Title: Glyceraldehyde-3-phosphate dehydrogenase (Gapdhrt) in Mus musculus

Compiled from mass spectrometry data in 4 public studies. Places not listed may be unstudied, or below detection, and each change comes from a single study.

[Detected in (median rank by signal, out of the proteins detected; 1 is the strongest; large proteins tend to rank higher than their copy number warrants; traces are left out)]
* peritoneal exudate cells: rank 13 of 4700 (1 study)
* plantaris muscle: rank 6 of 300 (1 study)
* peritoneal mast cells: rank 25 of 4700 (1 study)
* blood basophils: rank 27 of 3700 (1 study)

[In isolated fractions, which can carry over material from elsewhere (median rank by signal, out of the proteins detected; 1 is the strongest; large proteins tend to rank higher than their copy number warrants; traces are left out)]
* brown adipocytes, mitochondria: rank 310 of 3200 (1 study)